Danio rerio ppip5k1a, Inositol hexakisphosphate and diphosphoinositol-pentakisphosphate kinase

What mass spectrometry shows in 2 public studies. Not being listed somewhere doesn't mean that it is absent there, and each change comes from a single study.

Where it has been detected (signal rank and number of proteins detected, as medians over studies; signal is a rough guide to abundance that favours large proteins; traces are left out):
- sperm: no. 1100 of 4700 (1 study)
- PAC2 cells: no. 3600 of 6400 (1 study)

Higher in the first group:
- day 28 (late stationary phase) vs day 4 (early exponential phase), in zebrafish PAC2 embryonic cell line cultured cells: 2.1-fold (n=3)
- day 18 (early stationary phase) vs day 7 (mid-exponential phase), in zebrafish PAC2 embryonic cell line cultured cells: 2.3-fold (n=3)